Title: clec-63 C-type LECtin in Caenorhabditis elegans

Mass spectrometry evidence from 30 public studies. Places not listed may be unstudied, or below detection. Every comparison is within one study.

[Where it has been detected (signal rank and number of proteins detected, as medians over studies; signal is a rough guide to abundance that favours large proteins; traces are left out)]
  larva — rank 220 of 3300 (1 study)
  intestine — rank 250 of 2100 (1 study)
  young adult — rank 340 of 3000 (4 studies, 310 to 990)
  whole body — rank 440 of 4700 (7 studies, 140 to 1200)
  L4 larva — rank 320 of 1700 (1 study)
  whole worm — rank 340 of 1400 (1 study)
  whole body (Caenorhabditis elegans with Salmonella enterica) — rank 180 of 320 (1 study)
  whole animal — rank 790 of 4300 (5 studies, 280 to 1700)
  adult worm — rank 650 of 2100 (1 study)
  whole organism — rank 880 of 3800 (7 studies, 46 to 1400)
  dauer larva — rank 1400 of 3100 (1 study)
  gonad — rank 1700 of 2500 (1 study)

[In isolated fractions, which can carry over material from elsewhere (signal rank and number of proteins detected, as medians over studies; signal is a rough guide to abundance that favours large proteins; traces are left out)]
  whole-animal lysate, soluble fraction — rank 300 of 4000 (1 study)

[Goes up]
  mobility class C vs mobility class A [single whole aged Caenorhabditis elegans worms]: 3.3× (n=10)
  mobility class C vs mobility class B [single whole aged Caenorhabditis elegans worms]: 2.9× (n=10)
  UV-B (60 mJ/cm2, 6 h) vs mock treatment [whole L1 larvae of Caenorhabditis elegans (wild type N2)]: 2.1× (n=5)
  UV-B (60 mJ/cm2, 6 h) vs mock treatment [whole L1 larvae of Caenorhabditis elegans lin-52(n771) mutants]: 1.9× (n=5)
  L3 larvae (exiting dauer) vs dauer larvae [whole daf-2(e1370) mutant Caenorhabditis elegans larvae]: 41× (n=3)
  day 6 vs day 0, wild type [insoluble protein aggregates from Caenorhabditis elegans]: 4.5× (n=3)
  tif-1A RNAi vs control RNAi at adult day 12 [whole adult Caenorhabditis elegans worms fed E. coli HT115]: 2.1× (n=5)
  Pseudomonas aeruginosa PA14 infection vs E. coli OP50 in wild-type worms [whole adult Caenorhabditis elegans wild-type N2 worms]: 16× (n=5)
  Pseudomonas aeruginosa PA14 infection vs E. coli OP50 in npr-8 mutant worms [whole adult Caenorhabditis elegans npr-8 mutant worms]: 54× (n=5)
  metformin (100 mM) vs untreated, in wild-type worms [whole wild-type Caenorhabditis elegans worms grown on E. coli]: 1.7× (n=3)
  D76N β2-microglobulin expression vs control strain [whole day-5 adult Caenorhabditis elegans (smg-1 background strain PD8120) grown at 25°C]: 1.9× (n=3)

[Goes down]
  day 5 vs day 1 of adulthood, wild type [whole adult C. elegans worms]: 1.7× (n=4)
  daf-2(e1370) vs wild type, both at day 15 of adulthood [whole adult C. elegans worms]: 1.9× (n=4)
  200 µg/mL silica nanoparticles vs water mock control [whole 4-day-old adult Caenorhabditis elegans EG1285 unc-47p::GFP GABAergic reporter worms]: 1.7× (n=6)
  cisplatin (300 ug/ml, 6 h) vs untreated, in sek-1 mutants [1-day-old adult Caenorhabditis elegans sek-1 mutant worms]: 1.7× (n=4)

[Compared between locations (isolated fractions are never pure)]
  gonad vs intestine, single-worm tissue [Caenorhabditis elegans]: 86× lower (n=6)
  gonad vs intestine, tissue pooled from five worms [Caenorhabditis elegans]: 16× lower (n=4)
  gonad vs intestine [Caenorhabditis elegans]: 11× lower (n=3)